Clusterin (CLU), Chlorocebus sabaeus

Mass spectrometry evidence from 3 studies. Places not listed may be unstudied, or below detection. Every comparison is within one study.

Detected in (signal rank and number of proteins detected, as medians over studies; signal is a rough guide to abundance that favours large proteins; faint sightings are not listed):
  Vero E6 cells: no. 1900 of 6100 (1 study)
  Vero E6 cells (Chlorocebus sabaeus with Severe acute respiratory syndrome coronavirus 2): no. 2500 of 4400 (3 studies, 2300 to 4000)

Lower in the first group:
  Vero E6 African green monkey kidney cells; SARS-CoV-2 infection (24 h) vs mock: 2.3-fold (n=3)